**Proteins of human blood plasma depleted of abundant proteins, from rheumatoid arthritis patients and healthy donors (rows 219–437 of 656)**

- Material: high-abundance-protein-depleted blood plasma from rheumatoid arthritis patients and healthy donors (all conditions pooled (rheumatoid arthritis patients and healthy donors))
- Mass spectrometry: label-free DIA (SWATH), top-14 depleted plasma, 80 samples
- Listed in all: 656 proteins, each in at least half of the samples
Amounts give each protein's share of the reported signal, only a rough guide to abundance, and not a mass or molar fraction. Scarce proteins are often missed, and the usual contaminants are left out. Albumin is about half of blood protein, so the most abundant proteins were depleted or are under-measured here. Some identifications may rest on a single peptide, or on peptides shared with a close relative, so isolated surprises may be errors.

rank	symbol	share (ppm)	seen_in
219	PROCR	140	80/80
220	IL1RAP	140	80/80
221	TMSB4X	130	78/80
222	IGKV3-11	130	79/80
223	LDHA	130	80/80
224	CFHR5	130	80/80
225	PKM	130	80/80
226	APMAP	130	80/80
227	F7	130	80/80
228	MCAM	130	80/80
229	TNXB	120	80/80
230	FLNA	120	80/80
231	IGFBP4	120	80/80
232	IGKV4-1	120	80/80
233	CFL1	120	80/80
234	CR1	120	69/80
235	ANPEP	110	80/80
236	HBA1	110	80/80
237	ICAM2	110	80/80
238	CFHR4	110	80/80
239	GGH	110	80/80
240	TUBA1B	110	80/80
241	PI16	110	80/80
242	ANG	110	80/80
243	CHL1	110	80/80
244	PTPRJ	110	80/80
245	IGHV3-9	100	76/80
246	PPIA	100	80/80
247	PDIA3	100	80/80
248	EIF5A	100	80/80
249	RELN	98	80/80
250	FCN2	97	80/80
251	COLEC10	96	80/80
252	COL6A2	96	75/80
253	PVR	95	80/80
254	CLIC1	93	79/80
255	HSPA5	93	80/80
256	ICAM3	92	78/80
257	SAA2	91	73/80
258	ALDOA	91	80/80
259	CDH13	91	80/80
260	CRISP3	90	80/80
261	COL5A1	89	74/80
262	CSF1R	88	80/80
263	VCAM1	85	80/80
264	MMRN2	85	80/80
265	RAP1B	83	79/80
266	THBS2	82	80/80
267	CD163	82	80/80
268	CA2	81	80/80
269	ENPP2	80	80/80
270	DUSP3	80	80/80
271	MENT	80	80/80
272	AHNAK	80	80/80
273	WDR1	80	79/80
274	SOD3	79	80/80
275	HSPD1	78	53/80
276	CAT	78	80/80
277	CTBS	78	80/80
278	CALR	77	80/80
279	MRC1	77	80/80
280	NCAM1	77	80/80
281	CAMP	76	80/80
282	ICAM1	75	80/80
283	PTPRG	75	80/80
284	ANGPTL3	74	80/80
285	IGKV1-8	74	79/80
286	IGHV3-33	71	80/80
287	CDH1	71	80/80
288	HSPA8	71	80/80
289	CD93	70	80/80
290	CAP1	70	75/80
291	ENO1	70	80/80
292	BLVRB	69	80/80
293	PCSK9	69	80/80
294	TUBA4A	69	62/80
295	MINPP1	67	80/80
296	ADAMTS13	67	80/80
297	SEPTIN7	67	79/80
298	ZYX	66	57/80
299	SERPINB1	66	74/80
300	COL18A1	65	80/80
301	PRDX1	65	80/80
302	OAF	65	80/80
303	NAGLU	65	80/80
304	TNC	65	80/80
305	HLA-A	64	80/80
306	COL6A3	64	80/80
307	HSPA7	64	80/80
308	NRP1	64	80/80
309	PLEK	64	68/80
310	COLEC11	63	80/80
311	GSTO1	62	80/80
312	AOC3	61	80/80
313	MMRN1	61	80/80
314	HSPA1A/HSPA1B	60	80/80
315	ITGA2B	60	79/80
316	JCHAIN	59	80/80
317	IGLV1-47	59	80/80
318	SH3BGRL3	58	72/80
319	SPARC	57	80/80
320	FGL1	57	79/80
321	FUCA1	56	79/80
322	FERMT2	56	77/80
323	RARRES2	56	80/80
324	COMP	55	80/80
325	CTSS	55	76/80
326	RSU1	55	70/80
327	PRG2	54	80/80
328	ICOSLG	54	80/80
329	CNTN1	54	80/80
330	IGHV3-74	54	79/80
331	GOLM1	54	74/80
332	NME2	54	79/80
333	IL6ST	54	80/80
334	IGKV1-12/IGKV1D-12	53	76/80
335	ALDOB	53	80/80
336	HSP90B1	53	80/80
337	LILRA3	53	73/80
338	MMP2	52	80/80
339	HYOU1	52	80/80
340	TAGLN2	52	76/80
341	PGK1	51	80/80
342	HERC2	51	70/80
343	CETP	51	80/80
344	ROBO4	50	80/80
345	CD109	50	80/80
346	CDC5L	50	80/80
347	RNASE4	50	80/80
348	GSTP1	50	72/80
349	HSPG2	50	80/80
350	H6PD	50	80/80
351	GP5	49	79/80
352	PLS3	49	80/80
353	PON3	49	79/80
354	EXTL2	49	80/80
355	IGHV4-34	48	80/80
356	LAMB1	48	80/80
357	IGKV2-24	48	78/80
358	TFPI	48	76/80
359	OIT3	48	80/80
360	IGF1	47	80/80
361	TUBB1	47	72/80
362	HEG1	47	80/80
363	CCDC126	47	80/80
364	IGF2R	46	80/80
365	SOD1	46	75/80
366	HPR	46	79/80
367	PLXDC2	46	80/80
368	ACE	45	80/80
369	LAMP2	45	80/80
370	ITGB1	45	80/80
371	ABI3BP	45	80/80
372	CADM1	44	80/80
373	RAB6B	44	70/80
374	MMP9	44	74/80
375	CACNA2D1	44	80/80
376	ALDOC	43	67/80
377	APP	43	54/80
378	ENG	42	80/80
379	TUBB4B	42	75/80
380	IGHV3-7	42	80/80
381	ARPC4	42	76/80
382	PSMA7	42	77/80
383	OLFM1	42	78/80
384	SPARCL1	42	80/80
385	FCGR3B	41	54/80
386	ITGB3	41	71/80
387	PNPLA8	41	69/80
388	LAMP1	41	80/80
389	MSN	41	80/80
390	PTPRF	41	80/80
391	VNN1	41	80/80
392	ILK	41	57/80
393	ACTR3	41	68/80
394	DSG2	40	80/80
395	IGKV1D-33/IGKV1-33	40	76/80
396	MDH1	40	78/80
397	ARPC5	40	66/80
398	BST1	39	80/80
399	RAB1C/RAB1B	39	71/80
400	SLC3A2	39	80/80
401	IGHV1-18	38	70/80
402	CAVIN2	38	64/80
403	PRKCSH	38	79/80
404	IGFBP2	38	80/80
405	COTL1	37	68/80
406	PARK7	37	79/80
407	IGFBP7	37	80/80
408	CTSD	37	80/80
409	PPIB	36	78/80
410	IHH	36	71/80
411	FUCA2	36	75/80
412	FAH	36	79/80
413	HSP90AB1	36	80/80
414	PARVB	36	66/80
415	IGKV3D-20	35	72/80
416	GSS	35	80/80
417	HSPB1	35	66/80
418	ADA2	35	80/80
419	CST6	35	78/80
420	PEBP4	35	71/80
421	LMAN2	34	80/80
422	GLIPR2	34	80/80
423	ALCAM	34	80/80
424	DPEP2	34	80/80
425	IGLV7-43	34	78/80
426	TPI1	34	78/80
427	CORO1C	34	63/80
428	PSMB3	34	69/80
429	PDLIM1	34	64/80
430	PODXL	34	80/80
431	MAN2A1	33	80/80
432	CUTA	33	77/80
433	IGFBP6	33	80/80
434	DAG1	33	77/80
435	PRDX6	33	76/80
436	LIMS1	33	56/80
437	ACAN	33	76/80